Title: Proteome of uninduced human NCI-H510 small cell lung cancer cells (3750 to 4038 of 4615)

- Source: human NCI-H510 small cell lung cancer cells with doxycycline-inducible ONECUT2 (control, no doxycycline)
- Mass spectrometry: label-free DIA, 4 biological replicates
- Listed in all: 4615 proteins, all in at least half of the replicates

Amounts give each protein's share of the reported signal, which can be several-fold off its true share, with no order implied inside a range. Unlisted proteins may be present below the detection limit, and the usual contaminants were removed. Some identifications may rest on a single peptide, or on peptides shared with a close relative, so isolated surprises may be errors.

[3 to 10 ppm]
- AAK1, AP2-associated protein kinase 1
- ACOX1, Peroxisomal acyl-coenzyme A oxidase 1
- ACSF2, Medium-chain acyl-CoA ligase ACSF2, mitochondrial
- ACSL1, Long-chain-fatty-acid--CoA ligase 1
- AGAP1, Arf-GAP with GTPase, ANK repeat and PH domain-containing protein 1
- AIMP1, Aminoacyl tRNA synthase complex-interacting multifunctional protein 1
- AKAP17A, A-kinase anchor protein 17A
- AKT1S1, Proline-rich AKT1 substrate 1
- ALDH1L2, Mitochondrial 10-formyltetrahydrofolate dehydrogenase
- ANKHD1, Ankyrin repeat and KH domain-containing protein 1
- ANKLE2, Ankyrin repeat and LEM domain-containing protein 2
- ANKS1A, Ankyrin repeat and SAM domain-containing protein 1A
- AP1G2, AP-1 complex subunit gamma-like 2
- APP, Amyloid-beta precursor protein
- APRT, Adenine phosphoribosyltransferase
- ARAP1, Arf-GAP with Rho-GAP domain, ANK repeat and PH domain-containing protein 1
- ARFGAP1, ADP-ribosylation factor GTPase-activating protein 1
- ARID1B, AT-rich interactive domain-containing protein 1B
- ARL2BP, ADP-ribosylation factor-like protein 2-binding protein
- ASMTL, Probable bifunctional dTTP/UTP pyrophosphatase/methyltransferase protein
- ATAD5, ATPase family AAA domain-containing protein 5
- ATF2, Cyclic AMP-dependent transcription factor ATF-2
- ATF6B, Cyclic AMP-dependent transcription factor ATF-6 beta
- ATL1, Atlastin-1
- ATP4A, Potassium-transporting ATPase alpha chain 1
- B2M, Beta-2-microglobulin
- BLOC1S1, Biogenesis of lysosome-related organelles complex 1 subunit 1
- BMF, Bcl-2-modifying factor
- BRD3, Bromodomain-containing protein 3
- C5orf22, UPF0489 protein C5orf22
- CAPN5, Calpain-5
- CASC3, Protein CASC3
- CBR4, 3-oxoacyl-[acyl-carrier-protein] reductase
- CCDC93, Coiled-coil domain-containing protein 93
- CCNB1, G2/mitotic-specific cyclin-B1
- CDC27, Cell division cycle protein 27 homolog
- CENPS, Centromere protein S
- CEP55, Centrosomal protein of 55 kDa
- CEP76, Centrosomal protein of 76 kDa
- CEP78, Centrosomal protein of 78 kDa
- CHEK1, Serine/threonine-protein kinase Chk1
- CHN2, Beta-chimaerin
- CHST14, Carbohydrate sulfotransferase 14
- CHURC1, Protein Churchill
- CLASP2, CLIP-associating protein 2
- CLASRP, CLK4-associating serine/arginine rich protein
- CNK3/IPCEF1/CNKSR3, CNK3/IPCEF1 fusion protein
- COCH, Cochlin
- COMMD4, COMM domain-containing protein 4
- COMMD9, COMM domain-containing protein 9
- CSNK1D, Casein kinase I isoform delta
- CUSTOS, Protein CUSTOS
- CYB5R2, NADH-cytochrome b5 reductase 2
- D2HGDH, D-2-hydroxyglutarate dehydrogenase, mitochondrial
- DAG1, Dystroglycan 1
- DHFR, Dihydrofolate reductase
- DHX38, Pre-mRNA-splicing factor ATP-dependent RNA helicase PRP16
- DIPK2A, Divergent protein kinase domain 2A
- DNAAF10, Dynein axonemal assembly factor 10
- DNAJC12, DnaJ homolog subfamily C member 12
- DNAJC21, DnaJ homolog subfamily C member 21
- DNALI1, Axonemal dynein light intermediate polypeptide 1
- EFNA3, Ephrin-A3
- EIF4E2, Eukaryotic translation initiation factor 4E type 2
- ELF3, ETS-related transcription factor Elf-3
- ERC1, ELKS/Rab6-interacting/CAST family member 1
- FAM76B, Protein FAM76B
- FANCD2, Fanconi anemia group D2 protein
- FARP1, FERM, ARHGEF and pleckstrin domain-containing protein 1
- FBXL20, F-box/LRR-repeat protein 20
- FBXO22, F-box only protein 22
- FNTA, Protein farnesyltransferase/geranylgeranyltransferase type-1 subunit alpha
- FOXO6, Forkhead box protein O6
- FTSJ1, tRNA (cytidine(32)/guanosine(34)-2'-O)-methyltransferase
- GALNT1, Polypeptide N-acetylgalactosaminyltransferase 1
- GCC2, GRIP and coiled-coil domain-containing protein 2
- GDAP1, Ganglioside-induced differentiation-associated protein 1
- GDF15, Growth/differentiation factor 15
- GDPD1, Lysophospholipase D GDPD1
- GK, Glycerol kinase
- GPRIN1, G protein-regulated inducer of neurite outgrowth 1
- GPX3, Glutathione peroxidase 3
- GRB10, Growth factor receptor-bound protein 10
- GRPEL2, GrpE protein homolog 2, mitochondrial
- HAUS1, HAUS augmin-like complex subunit 1
- HDAC3, Histone deacetylase 3
- HEATR5B, HEAT repeat-containing protein 5B
- HECTD4, Probable E3 ubiquitin-protein ligase HECTD4
- HEMK2, Methyltransferase HEMK2
- HERC4, Probable E3 ubiquitin-protein ligase HERC4
- HOOK2, Protein Hook homolog 2
- HSD11B2, 11-beta-hydroxysteroid dehydrogenase type 2
- INIP, SOSS complex subunit C
- INPP5B, Type II inositol 1,4,5-trisphosphate 5-phosphatase
- ISCU, Iron-sulfur cluster assembly enzyme ISCU
- ITCH, E3 ubiquitin-protein ligase Itchy homolog
- KDM1B, Lysine-specific histone demethylase 2
- KIF2A, Kinesin-like protein KIF2A
- KIF3A, Kinesin-like protein KIF3A
- KIFAP3, Kinesin-associated protein 3
- L3MBTL4, Lethal(3)malignant brain tumor-like protein 4
- LMO7, LIM domain only protein 7
- LNPEP, Leucyl-cystinyl aminopeptidase
- LSR, Lipolysis-stimulated lipoprotein receptor
- LZTFL1, Leucine zipper transcription factor-like protein 1
- MAGEA6, Melanoma-associated antigen 6
- MAGED2, Melanoma-associated antigen D2
- MAP3K2, Mitogen-activated protein kinase kinase kinase 2
- MAP7, Ensconsin
- MAPK14, Mitogen-activated protein kinase 14
- MAPK8, Mitogen-activated protein kinase 8
- MAZ, Myc-associated zinc finger protein
- MCAM, Cell surface glycoprotein MUC18
- MCTS1, Malignant T-cell-amplified sequence 1
- MDK, Midkine
- MED30, Mediator of RNA polymerase II transcription subunit 30
- MED31, Mediator of RNA polymerase II transcription subunit 31
- METTL14, N(6)-adenosine-methyltransferase non-catalytic subunit METTL14
- METTL2A, tRNA N(3)-cytidine methyltransferase METTL2A
- MIA2, Melanoma inhibitory activity protein 2
- MIER1, Mesoderm induction early response protein 1
- MIS12, Protein MIS12 homolog
- MOB2, MOB kinase activator 2
- MOCS3, Adenylyltransferase and sulfurtransferase MOCS3
- MRPL33, Large ribosomal subunit protein bL33m
- MRPS35, Small ribosomal subunit protein mS35
- MSL1, Male-specific lethal 1 homolog
- MT1G, Metallothionein-1G
- MT2A, Metallothionein-2
- MTF1, Metal regulatory transcription factor 1
- MTFR1L, Mitochondrial fission regulator 1-like
- MTLN, Mitoregulin
- MTRR, Methionine synthase reductase
- MTURN, Maturin
- MYCL, Protein L-Myc
- NADK, NAD kinase
- NAPG, Gamma-soluble NSF attachment protein
- NDUFAF4, NADH dehydrogenase [ubiquinone] 1 alpha subcomplex assembly factor 4
- NDUFAF7, Protein arginine methyltransferase NDUFAF7, mitochondrial
- NECTIN1, Nectin-1
- NECTIN2, Nectin-2
- NFXL1, NF-X1-type zinc finger protein NFXL1
- NOL10, Nucleolar protein 10
- NSG2, Neuronal vesicle trafficking-associated protein 2
- NUDT4, Diphosphoinositol polyphosphate phosphohydrolase 2
- NXPH4, Neurexophilin-4
- OIP5, Protein Mis18-beta
- P2RX4, P2X purinoceptor 4
- P4HA1, Prolyl 4-hydroxylase subunit alpha-1
- P4HA2, Prolyl 4-hydroxylase subunit alpha-2
- PAPOLA, Poly(A) polymerase alpha
- PARL, Presenilin-associated rhomboid-like protein, mitochondrial
- PBRM1, Protein polybromo-1
- PDK2, [Pyruvate dehydrogenase (acetyl-transferring)] kinase isozyme 2, mitochondrial
- PEDS1, Plasmanylethanolamine desaturase 1
- PEX6, Peroxisomal ATPase PEX6
- PFKFB2, 6-phosphofructo-2-kinase/fructose-2,6-bisphosphatase 2
- PHF20L1, PHD finger protein 20-like protein 1
- PHF3, PHD finger protein 3
- PHLDB1, Pleckstrin homology-like domain family B member 1
- PIAS1/PIAS2, E3 SUMO-protein ligase PIAS1
- PIGM, GPI alpha-1,4-mannosyltransferase I, catalytic subunit
- PIGO, GPI ethanolamine phosphate transferase 3, catalytic subunit
- PIP4K2B, Phosphatidylinositol 5-phosphate 4-kinase type-2 beta
- PLA2G15, Lysosomal phospholipase A and acyltransferase
- PLEKHG4, Puratrophin-1
- PLPP6, Polyisoprenoid diphosphate/phosphate phosphohydrolase PLPP6
- PNKP, Bifunctional polynucleotide phosphatase/kinase
- POLR2J/POLR2J2/POLR2J3, DNA-directed RNA polymerase II subunit RPB11-a
- POP4, Ribonuclease P protein subunit p29
- PPCS, Phosphopantothenate--cysteine ligase
- PPIL2, RING-type E3 ubiquitin-protein ligase PPIL2
- PPP2R5C, Serine/threonine-protein phosphatase 2A 56 kDa regulatory subunit gamma isoform
- PPP2R5E, Serine/threonine-protein phosphatase 2A 56 kDa regulatory subunit epsilon isoform
- PRKAB1, 5'-AMP-activated protein kinase subunit beta-1
- PRKACA, cAMP-dependent protein kinase catalytic subunit alpha
- PRUNE2, Protein prune homolog 2
- PTCD1, Pentatricopeptide repeat-containing protein 1, mitochondrial
- RAB34, Ras-related protein Rab-34
- RAB6A, Ras-related protein Rab-6A
- RABGAP1, Rab GTPase-activating protein 1
- RAD17, Cell cycle checkpoint protein RAD17
- RALB, Ras-related protein Ral-B
- RAP1A, Ras-related protein Rap-1A
- RAP1GDS1, Rap1 GTPase-GDP dissociation stimulator 1
- RARS2, Probable arginine--tRNA ligase, mitochondrial
- RASGRF2, Ras-specific guanine nucleotide-releasing factor 2
- RBM10, RNA-binding protein 10
- REEP4, Receptor expression-enhancing protein 4
- REPIN1, DNA-binding protein REPIN1
- RMDN3, Regulator of microtubule dynamics protein 3
- RNASEH2B, Ribonuclease H2 subunit B
- RPP38, Ribonuclease P protein subunit p38
- RREB1, Ras-responsive element-binding protein 1
- RUFY1, RUN and FYVE domain-containing protein 1
- SCAF8, SR-related and CTD-associated factor 8
- SCD5, Stearoyl-CoA desaturase 5
- SCRN3, Secernin-3
- SEC11A, Signal peptidase complex catalytic subunit SEC11A
- SELENOT, Thioredoxin reductase-like selenoprotein T
- SEPTIN8, Septin-8
- SEZ6, Seizure protein 6 homolog
- SEZ6L2, Seizure 6-like protein 2
- SLC12A9, Solute carrier family 12 member 9
- SLC16A7, Monocarboxylate transporter 2
- SLC25A29, Mitochondrial basic amino acids transporter
- SLC25A33, Solute carrier family 25 member 33
- SLC35E2B, Solute carrier family 35 member E2B
- SLC7A14, Solute carrier family 7 member 14
- SMG5, Nonsense-mediated mRNA decay factor SMG5
- SMG7, Nonsense-mediated mRNA decay factor SMG7
- SMPD4, Sphingomyelin phosphodiesterase 4
- SNCB, Beta-synuclein
- SNX1, Sorting nexin-1
- SOAT1, Sterol O-acyltransferase 1
- SP4, Transcription factor Sp4
- SPAG1, Sperm-associated antigen 1
- SPAG5, Sperm-associated antigen 5
- SPECC1, Cytospin-B
- SPINDOC, Spindlin interactor and repressor of chromatin-binding protein
- SPRYD7, SPRY domain-containing protein 7
- SRRT, Serrate RNA effector molecule homolog
- SRSF8, Serine/arginine-rich splicing factor 8
- STK32C, Serine/threonine-protein kinase 32C
- SUGP1, SURP and G-patch domain-containing protein 1
- SYAP1, Synapse-associated protein 1
- TAF6, Transcription initiation factor TFIID subunit 6
- TAMM41, Phosphatidate cytidylyltransferase, mitochondrial
- TBCE, Tubulin-specific chaperone E
- TBPL1, TATA box-binding protein-like 1
- TDG, G/T mismatch-specific thymine DNA glycosylase
- TDRD6, Tudor domain-containing protein 6
- TERF2, Telomeric repeat-binding factor 2
- THBS1, Thrombospondin-1
- TIMMDC1, Complex I assembly factor TIMMDC1, mitochondrial
- TMED3, Transmembrane emp24 domain-containing protein 3
- TMEM125, Transmembrane protein 125
- TMEM179B, Transmembrane protein 179B
- TMEM59, Transmembrane protein 59
- TMEM9, Proton-transporting V-type ATPase complex assembly regulator TMEM9
- TMTC3, Protein O-mannosyl-transferase TMTC3
- TNFAIP2, Tumor necrosis factor alpha-induced protein 2
- TOX3, TOX high mobility group box family member 3
- TPD52L2, Tumor protein D54
- TRABD, TraB domain-containing protein
- TRAFD1, TRAF-type zinc finger domain-containing protein 1
- TRAPPC13, Trafficking protein particle complex subunit 13
- TRIP12, E3 ubiquitin-protein ligase TRIP12
- TRMT13, tRNA:m(4)X modification enzyme TRM13 homolog
- TRMT2A, tRNA (uracil-5-)-methyltransferase homolog A
- TRPT1, tRNA 2'-phosphotransferase 1
- TSFM, Elongation factor Ts, mitochondrial
- TSPAN14, Tetraspanin-14
- TSR2, Pre-rRNA-processing protein TSR2 homolog
- TTK, Dual specificity protein kinase TTK
- TUT1, Speckle targeted PIP5K1A-regulated poly(A) polymerase
- TXNDC5, Thioredoxin domain-containing protein 5
- TXNRD2, Thioredoxin reductase 2, mitochondrial
- UCKL1, Uridine-cytidine kinase-like 1
- UGP2, UTP--glucose-1-phosphate uridylyltransferase
- UNK, RING finger protein unkempt homolog
- UTP23, rRNA-processing protein UTP23 homolog
- VGF, Neurosecretory protein VGF
- VPS36, Vacuolar protein-sorting-associated protein 36
- VPS53, Vacuolar protein sorting-associated protein 53 homolog
- VTI1A, Vesicle transport through interaction with t-SNAREs homolog 1A
- WAC, WW domain-containing adapter protein with coiled-coil
- WASHC2A/WASHC2C, WASH complex subunit 2A
- WASHC3, WASH complex subunit 3
- WASHC4, WASH complex subunit 4
- WDR54, WD repeat-containing protein 54
- WDR74, WD repeat-containing protein 74
- XPA, DNA repair protein complementing XP-A cells
- YBX3, Y-box-binding protein 3
- YJU2, Splicing factor YJU2
- YKT6, Synaptobrevin homolog YKT6
- ZC3H13, Zinc finger CCCH domain-containing protein 13
- ZC3H7B, Zinc finger CCCH domain-containing protein 7B
- ZCCHC8, Zinc finger CCHC domain-containing protein 8
- ZFAND1, AN1-type zinc finger protein 1
- ZFC3H1, Zinc finger C3H1 domain-containing protein
- ZMAT4, Zinc finger matrin-type protein 4
- ZNF143, Zinc finger protein 143
- ZNF207, BUB3-interacting and GLEBS motif-containing protein ZNF207
- ZNF22, Zinc finger protein 22
- ZNF280C, Zinc finger protein 280C
- ZNF618, Zinc finger protein 618
- ZWINT, Outer kinetochore KNL1 complex subunit ZWINT
- ZZZ3, ZZ-type zinc finger-containing protein 3